== Pseudomonas aeruginosa minC, Probable septum site-determining protein MinC ==

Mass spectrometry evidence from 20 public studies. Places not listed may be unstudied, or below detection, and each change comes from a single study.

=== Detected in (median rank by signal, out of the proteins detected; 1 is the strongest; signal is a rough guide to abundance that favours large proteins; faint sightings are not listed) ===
- cultured cells (Pseudomonas aeruginosa with Pseudomonas phage phiKZ)  #1100 of 3000 (2 studies, 1000 to 1100)
- cultured cells  #1000 of 2700 (18 studies, middle half 880 to 1200)
- cultured cells (Pseudomonas aeruginosa with Pseudomonas phage WCHPA-P1)  #1300 of 3400 (1 study)
- intracellular in epithelial cells (Pseudomonas aeruginosa with Homo sapiens)  #1700 of 4200 (1 study)

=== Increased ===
- Pseudomonas aeruginosa cultured in LB medium to early stationary phase; oxaborole-resistant mutant 5 vs wild type: 3.2x (n=4)
- Pseudomonas aeruginosa cultured in LB medium to early stationary phase; oxaborole-resistant mutant 7 vs wild type: 2.7x (n=4)
- Pseudomonas aeruginosa cultured in LB medium to early stationary phase; oxaborole-resistant mutant 10 vs wild type: 2.4x (n=4)
- Pseudomonas aeruginosa cultured in LB medium to early stationary phase; oxaborole-resistant mutant 11 vs wild type: 2.7x (n=4)
- Pseudomonas aeruginosa UCBPP-PA14 cells in MOPS minimal medium; nutrient-replete growth vs 48 h nitrogen starvation: 2.5x (n=4)